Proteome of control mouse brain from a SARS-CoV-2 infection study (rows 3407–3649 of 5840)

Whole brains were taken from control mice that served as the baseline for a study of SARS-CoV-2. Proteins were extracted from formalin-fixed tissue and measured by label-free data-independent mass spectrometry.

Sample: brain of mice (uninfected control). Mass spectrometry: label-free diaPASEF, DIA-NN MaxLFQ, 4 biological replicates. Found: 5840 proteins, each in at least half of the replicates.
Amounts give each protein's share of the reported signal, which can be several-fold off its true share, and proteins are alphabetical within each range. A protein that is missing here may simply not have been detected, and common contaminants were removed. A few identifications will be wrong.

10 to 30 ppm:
- ATP-binding cassette, sub-family C (CFTR/MRP), member 8 (Abcc8) [B2RUS7]
- Putative protein-lysine deacylase ABHD14B (Abhd14b) [Q8VCR7]
- Tyrosine-protein kinase ABL2 (Abl2) [Q4JIM5]
- Acyl-CoA-binding domain-containing protein 5 (Acbd5) [Q5XG73]
- Long-chain-fatty-acid--CoA ligase 5 (Acsl5) [Q8JZR0]
- Adenylate cyclase type 8 (Adcy8) [P97490]
- Pituitary adenylate cyclase-activating polypeptide type I receptor (Adcyap1r1) [P70205]
- Acireductone dioxygenase (Adi1) [Q99JT9]
- Arf-GAP with GTPase, ANK repeat and PH domain-containing protein 1 (Agap1) [Q8BXK8]
- Protein argonaute-1 (Ago1) [Q8CJG1]
- Agrin (Agrn) [A2ASQ1]
- Anaphase-promoting complex subunit 2 (Anapc2) [Q8BZQ7]
- Serine/threonine-protein phosphatase 6 regulatory ankyrin repeat subunit A (Ankrd28) [Q505D1]
- Annexin A4 (Anxa4) [P97429]
- AP-5 complex subunit zeta-1 (Ap5z1) [Q3U829]
- Methylthioribulose-1-phosphate dehydratase (Apip) [Q9WVQ5]
- Rho GTPase-activating protein 25 (Arhgap25) [Q8BYW1]
- Rho guanine nucleotide exchange factor 1 (Arhgef1) [Q61210]
- Armadillo repeat-containing protein 10 (Armc10) [Q9D0L7]
- Armadillo repeat-containing protein 6 (Armc6) [Q8BNU0]
- Arpin (Arpin) [Q9D0A3]
- Acid-sensing ion channel 1 (Asic1) [Q6NXK8]
- 2-oxoisovalerate dehydrogenase subunit alpha, mitochondrial (Bckdha) [P50136]
- 2-oxoisovalerate dehydrogenase subunit beta, mitochondrial (Bckdhb) [Q6P3A8]
- Biorientation of chromosomes in cell division protein 1 (Bod1) [Q5SQY2]
- BLOC-1-related complex subunit 5 (Borcs5) [Q9D920]
- Complement C1q-like protein 3 (C1ql3) [Q9ESN4]
- Voltage-dependent L-type calcium channel subunit beta-3 (Cacnb3) [P54285]
- Guided entry of tail-anchored proteins factor CAMLG (Camlg) [P49070]
- Cell division cycle and apoptosis regulator protein 1 (Ccar1) [Q8CH18]
- CD82 antigen (Cd82) [P40237]
- Cyclin-dependent kinase 16 (Cdk16) [Q04735]
- Cyclin-dependent kinase 17 (Cdk17) [Q8K0D0]
- Centrin-2 (Cetn2) [Q9R1K9]
- Craniofacial development protein 1 (Cfdp1) [O88271]
- Mitochondrial intermembrane space import and assembly protein 40 (Chchd4) [Q8VEA4]
- Calcium homeostasis endoplasmic reticulum protein (Cherp) [Q8CGZ0]
- Choline/ethanolamine kinase (Chkb) [O55229]
- Anamorsin (Ciapin1) [Q8WTY4]
- Calmin (Clmn) [Q8C5W0]
- Metal transporter CNNM1 (Cnnm1) [Q0GA42]
- Cytochrome c oxidase assembly factor 3 homolog, mitochondrial (Coa3) [Q9D2R6]
- Collagen alpha-1(IV) chain (Col4a1) [P02463]
- COMM domain-containing protein 9 (Commd9) [Q8K2Q0]
- Coenzyme Q10A (Coq10a) [A0A1W2P7J1]
- Oxygen-dependent coproporphyrinogen-III oxidase, mitochondrial (Cpox) [P36552]
- Cytochrome b-245 chaperone 1 (Cybc1) [Q3TYS2]
- Lanosterol 14-alpha demethylase (Cyp51a1) [Q8K0C4]
- Uncharacterized protein C6orf47 homolog (D17h6s53e) [Q9Z1R4]
- UPF0462 protein C4orf33 homolog (D3Ertd751e) [Q8BGN2]
- Disheveled-associated activator of morphogenesis 1 (Daam1) [Q8BPM0]
- Diacylglycerol lipase-beta (Daglb) [Q91WC9]
- Aspartate--tRNA ligase, mitochondrial (Dars2) [Q8BIP0]
- DENN domain-containing protein 1A (Dennd1a) [Q8K382]
- Diacylglycerol kinase delta (Dgkd) [E9PUQ8]
- D-glutamate cyclase, mitochondrial (Dglucy) [Q8BH86]
- Protein diaphanous homolog 1 (Diaph1) [O08808]
- DnaJ heat shock protein family (Hsp40) member C13 (Dnajc13) [D4AFX7]
- DnaJ homolog subfamily C member 16 (Dnajc16) [Q80TN4]
- Dipeptidyl peptidase 2 (Dpp7) [Q9ET22]
- Dual specificity phosphatase 28 (Dusp28) [Q8BTR5]
- Endothelial differentiation-related factor 1 (Edf1) [Q9JMG1]
- Selenocysteine-specific elongation factor (Eefsec) [Q9JHW4]
- Eukaryotic translation initiation factor 5A-2 (Eif5a2) [Q8BGY2]
- Elongator complex protein 4 (Elp4) [Q9ER73]
- Echinoderm microtubule-associated protein-like 4 (Eml4) [Q3UMY5]
- Extended synaptotagmin-2 (Esyt2) [Q3TZZ7]
- Constitutive coactivator of PPAR-gamma-like protein 2 (Fam120c) [Q8C3F2]
- Soluble lamin-associated protein of 75 kDa (Fam169a) [Q5XG69]
- F-box/LRR-repeat protein 20 (Fbxl20) [Q9CZV8]
- Ferredoxin-2, mitochondrial (Fdx2) [Q9CPW2]
- Fibroblast growth factor 1 (Fgf1) [P61148]
- Far upstream element (FUSE) binding protein 3 (Fubp3) [A2AJ72]
- N-acetylgalactosamine kinase (Galk2) [Q68FH4]
- Gamma-glutamylcyclotransferase (Ggct) [Q9D7X8]
- Beta-galactosidase (Glb1) [P23780]
- Guanine nucleotide-binding protein G(olf) subunit alpha (Gnal) [Q8CGK7]
- N-acetylglucosamine-6-sulfatase (Gns) [Q8BFR4]
- Prosaposin receptor GPR37 (Gpr37) [Q9QY42]
- G-protein-signaling modulator 1 (Gpsm1) [Q6IR34]
- Metabotropic glutamate receptor 8 (Grm8) [P47743]
- Gasdermin-E (Gsdme) [Q9Z2D3]
- General transcription factor IIF subunit 2 (Gtf2f2) [Q8R0A0]
- Hydroxyacylglutathione hydrolase-like protein (Haghl) [Q9DB32]
- Potassium/sodium hyperpolarization-activated cyclic nucleotide-gated channel 1 (Hcn1) [O88704]
- HEAT repeat-containing protein 5B (Heatr5b) [Q8C547]
- E3 ubiquitin-protein ligase HECW1 (Hecw1) [Q8K4P8]
- High mobility group nucleosome-binding domain-containing protein 5 (Hmgn5) [Q9JL35]
- IgLON family member 5 (Iglon5) [Q8HW98]
- Protein Red (Ik) [Q9Z1M8]
- Inosine-5'-monophosphate dehydrogenase 1 (Impdh1) [P50096]
- Inositol hexakisphosphate kinase 1 (Ip6k1) [Q6PD10]
- Iron-sulfur cluster assembly enzyme ISCU (Iscu) [Q9D7P6]
- Junctophilin-4 (Jph4) [Q80WT0]
- Voltage-gated potassium channel subunit beta-1 (Kcnab1) [P63143]
- Inward rectifier potassium channel 4 (Kcnj4) [P52189]
- G protein-activated inward rectifier potassium channel 2 (Kcnj6) [P48542]
- Uncharacterized protein KIAA1671 (Kiaa1671) [Q8BRV5]
- Kinesin heavy chain isoform 5A (Kif5a) [P33175]
- Keratin, type II cytoskeletal 8 (Krt8) [P11679]
- Lysosome-associated membrane glycoprotein 1 (Lamp1) [P11438]
- Lipopolysaccharide-responsive and beige-like anchor protein (Lrba) [Q9ESE1]
- Leucine-rich repeat and fibronectin type III domain-containing protein 1 (Lrfn1) [Q2WF71]
- Low-density lipoprotein receptor-related protein 1B (Lrp1b) [Q9JI18]
- Leucine-rich repeat-containing protein 20 (Lrrc20) [Q8CI70]
- Volume-regulated anion channel subunit LRRC8A (Lrrc8a) [Q80WG5]
- Leucine-rich repeat flightless-interacting protein 2 (Lrrfip2) [Q91WK0]
- Putative RNA-binding protein Luc7-like 1 (Luc7l) [Q9CYI4]
- Complex III assembly factor LYRM7 (Lyrm7) [Q9DA03]
- Dual specificity mitogen-activated protein kinase kinase 2 (Map2k2) [Q63932]
- MAP/microtubule affinity-regulating kinase 4 (Mark4) [Q8CIP4]
- Muscleblind-like protein 2 (Mbnl2) [Q8C181]
- Malonyl-CoA-acyl carrier protein transacylase, mitochondrial (Mcat) [Q8R3F5]
- Mediator of RNA polymerase II transcription subunit 4 (Med4) [Q9CQA5]
- Methionine aminopeptidase 2 (Metap2) [O08663]
- Major facilitator superfamily domain-containing protein 10 (Mfsd10) [Q9D2V8]
- Major facilitator superfamily domain-containing protein 4A (Mfsd4a) [Q6PDC8]
- Mitochondrial dynamics protein MID51 (Mief1) [Q8BGV8]
- Membrane protein MLC1 (Mlc1) [Q8VHK5]
- Malonyl-CoA decarboxylase, mitochondrial (Mlycd) [Q99J39]
- MMS19 nucleotide excision repair protein homolog (Mms19) [Q9D071]
- Large ribosomal subunit protein uL13m (Mrpl13) [Q9D1P0]
- Large ribosomal subunit protein uL15m (Mrpl15) [Q9CPR5]
- Large ribosomal subunit protein uL22m (Mrpl22) [Q8BU88]
- Large ribosomal subunit protein bL28m (Mrpl28) [Q9D1B9]
- Large ribosomal subunit protein uL4m (Mrpl4) [Q9DCU6]
- Large ribosomal subunit protein mL48 (Mrpl48) [Q8JZS9]
- Large ribosomal subunit protein mL53 (Mrpl53) [Q9D1H8]
- Small ribosomal subunit protein uS17m (Mrps17) [Q9CQE3]
- Small ribosomal subunit protein uS3m (Mrps24) [Q9CQV5]
- Ribosome-recycling factor, mitochondrial (Mrrf) [Q9D6S7]
- Metastasis-associated protein MTA2 (Mta2) [Q9R190]
- Protein MTSS 2 (Mtss2) [Q6P9S0]
- N-alpha-acetyltransferase 20 (Naa20) [P61600]
- N-acylneuraminate-9-phosphatase (Nanp) [Q9CPT3]
- Nicotinate phosphoribosyltransferase (Naprt) [Q8CC86]
- N-terminal EF-hand calcium-binding protein 1 (Necab1) [Q8BG18]
- Negative elongation factor B (Nelfb) [Q8C4Y3]
- NHS-like protein 2 (Nhsl2) [B1AXH1]
- Nidogen-2 (Nid2) [O88322]
- Neuronal pentraxin-2 (Nptx2) [O70340]
- Iron-sulfur cluster transfer protein NUBPL (Nubpl) [Q9CWD8]
- ADP-sugar pyrophosphatase (Nudt5) [Q9JKX6]
- Nucleoporin 205 (Nup205) [B9EJ54]
- Nuclear pore glycoprotein p62 (Nup62) [Q63850]
- Nuclear pore complex protein Nup98-Nup96 (Nup98) [Q6PFD9]
- Prolyl 3-hydroxylase OGFOD1 (Ogfod1) [Q3U0K8]
- Oligophrenin-1 (Ophn1) [Q99J31]
- Deubiquitinase OTUD6B (Otud6b) [Q8K2H2]
- Oxidoreductase NAD-binding domain-containing protein 1 (Oxnad1) [Q8VE38]
- Mitochondrial import inner membrane translocase subunit TIM16 (Pam16) [Q9CQV1]
- Alpha-parvin (Parva) [Q9EPC1]
- Pterin-4-alpha-carbinolamine dehydratase 2 (Pcbd2) [Q9CZL5]
- Poly(rC)-binding protein 3 (Pcbp3) [P57722]
- Neuroendocrine convertase 2 (Pcsk2) [P21661]
- PDZ domain-containing protein 8 (Pdzd8) [B9EJ80]
- Protein pelota homolog (Pelo) [Q80X73]
- Peroxisomal membrane protein 11B (Pex11b) [Q9Z210]
- 6-phosphofructo-2-kinase/fructose-2,6-bisphosphatase 2 (Pfkfb2) [P70265]
- Phagosome assembly factor 1 (Phaf1) [Q922R1]
- Phosphoethanolamine/phosphocholine phosphatase (Phospho1) [Q8R2H9]
- Membrane-associated phosphatidylinositol transfer protein 3 (Pitpnm3) [Q3UHE1]
- Plasminogen receptor (KT) (Plgrkt) [Q9D3P8]
- Plastin-1 (Pls1) [Q3V0K9]
- Phospholipid scramblase 3 (Plscr3) [Q9JIZ9]
- Calcium-independent phospholipase A2-gamma (Pnpla8) [Q8K1N1]
- Polyribonucleotide nucleotidyltransferase 1, mitochondrial (Pnpt1) [Q8K1R3]
- Protein O-linked-mannose beta-1,4-N-acetylglucosaminyltransferase 2 (Pomgnt2) [Q8BW41]
- Peptidyl-prolyl cis-trans isomerase H (Ppih) [Q9D868]
- Protein phosphatase 1 regulatory subunit 12C (Ppp1r12c) [Q3UMT1]
- Protein phosphatase 1 regulatory subunit 3F (Ppp1r3f) [Q9JIG4]
- PRELI domain containing protein 3A (Prelid3a) [Q8VE85]
- 5'-AMP-activated protein kinase catalytic subunit alpha-1 (Prkaa1) [Q5EG47]
- Proline rich 36 (Prr36) [E9PV26]
- Proteasome assembly chaperone 1 (Psmg1) [Q9JK23]
- Pleiotrophin (Ptn) [P63089]
- Protein tyrosine phosphatase type IVA 1 (Ptp4a1) [Q63739]
- Receptor-type tyrosine-protein phosphatase epsilon (Ptpre) [P49446]
- Splicing factor C9orf78 homolog (Q3TQI7)
- RNA-binding protein Raly (Raly) [Q64012]
- E3 SUMO-protein ligase RanBP2 (Ranbp2) [Q9ERU9]
- Ras association (RalGDS/AF-6) and pleckstrin homology domains 1 (Raph1) [F2Z3U3]
- Histone-binding protein RBBP7 (Rbbp7) [Q60973]
- Retinoblastoma-like protein 2 (Rbl2) [Q64700]
- Rabenosyn-5 (Rbsn) [Q80Y56]
- RIMS-binding protein 2 (Rimbp2) [Q80U40]
- E3 ubiquitin-protein ligase RNF123 (Rnf123) [Q5XPI3]
- RUN domain-containing protein 3B (Rundc3b) [Q6PDC0]
- Protein S100-A16 (S100a16) [Q9D708]
- Protein S100-A4 (S100a4) [P07091]
- Sphingosine 1-phosphate receptor 1 (S1pr1) [O08530]
- Sacsin (Sacs) [Q9JLC8]
- Sodium channel regulatory subunit beta-4 (Scn4b) [Q7M729]
- Succinate dehydrogenase assembly factor 2, mitochondrial (Sdhaf2) [Q8C6I2]
- Protein SEC13 homolog (Sec13) [Q9D1M0]
- Protein transport protein Sec61 subunit alpha isoform 1 (Sec61a1) [P61620]
- Translocation protein SEC63 homolog (Sec63) [Q8VHE0]
- Protein adenylyltransferase SelO, mitochondrial (Selenoo) [Q9DBC0]
- Small glutamine-rich tetratricopeptide repeat-containing protein beta (Sgtb) [Q8VD33]
- SH2B adapter protein 1 (Sh2b1) [Q91ZM2]
- SID1 transmembrane family member 1 (Sidt1) [Q6AXF6]
- Sigma non-opioid intracellular receptor 1 (Sigmar1) [O55242]
- Superkiller complex protein 2 (Skic2) [Q6NZR5]
- Solute carrier family 12 member 6 (Slc12a6) [Q924N4]
- Solute carrier family 12 member 9 (Slc12a9) [Q99MR3]
- Sodium-dependent phosphate transporter 1 (Slc20a1) [Q61609]
- Proton-coupled zinc antiporter SLC30A1 (Slc30a1) [Q60738]
- Zinc transporter ZIP12 (Slc39a12) [Q5FWH7]
- SLIT and NTRK-like protein 5 (Slitrk5) [Q810B7]
- Sarcolemmal membrane-associated protein (Slmap) [Q3URD3]
- Stromal membrane-associated protein 2 (Smap2) [Q7TN29]
- SWI/SNF-related matrix-associated actin-dependent regulator of chromatin subfamily A member 4 (Smarca4/Smarca2) [Q3TKT4]
- SWI/SNF-related matrix-associated actin-dependent regulator of chromatin subfamily D member 1 (Smarcd1) [Q61466]
- SWI/SNF-related matrix-associated actin-dependent regulator of chromatin subfamily E member 1 (Smarce1) [O54941]
- Structural maintenance of chromosomes protein 1A (Smc1a) [Q9CU62]
- Small integral membrane protein 8 (Smim8) [Q9CQQ0]
- Protein-lysine N-trimethyltransferase SMYD5 (Smyd5) [Q3TYX3]
- VPS10 domain-containing receptor SorCS2 (Sorcs2) [Q9EPR5]
- Son of sevenless homolog 1 (Sos1) [Q62245]
- SPRY domain-containing protein 4 (Spryd4) [Q91WK1]
- Serine/arginine repetitive matrix protein 1 (Srrm1) [Q52KI8]
- Signal transducer and activator of transcription 1 (Stat1) [P42225]
- Protein stum homolog (Stum) [Q0VBF8]
- Syntaxin-17 (Stx17) [Q9D0I4]
- Threonine--tRNA ligase, mitochondrial (Tars2) [Q3UQ84]
- Teneurin-2 (Tenm2) [Q9WTS5]
- THUMP domain-containing protein 1 (Thumpd1) [Q99J36]
- TLC domain-containing protein 4 (Tlcd4) [Q8CGF5]
- Transmembrane protein 263 (Tmem263) [Q9DAM7]
- Transmembrane protein 94 (Tmem94) [Q7TSH8]
- Tenascin (Tnc) [Q80YX1]
- E3 ubiquitin-protein ligase TRIP12 (Trip12) [G5E870]
- Hamartin (Tsc1) [Q9EP53]
- UDP-N-acetylhexosamine pyrophosphorylase (Uap1) [Q91YN5]
- VPS35 endosomal protein-sorting factor-like (Vps35l) [Q8BWQ6]
- WASH complex subunit 2 (Washc2) [Q6PGL7]
- WD repeat-containing protein 91 (Wdr91) [Q7TMQ7]
- WW domain-containing oxidoreductase (Wwox) [Q91WL8]
- 5'-3' exoribonuclease 2 (Xrn2) [Q9DBR1]
- Zinc finger FYVE domain-containing protein 1 (Zfyve1) [Q810J8]
- DBIRD complex subunit ZNF326 (Znf326) [O88291]
- Zinc finger protein ZPR1 (Zpr1) [Q62384]
- Zinc finger ZZ-type and EF-hand domain-containing protein 1 (Zzef1) [Q5SSH7]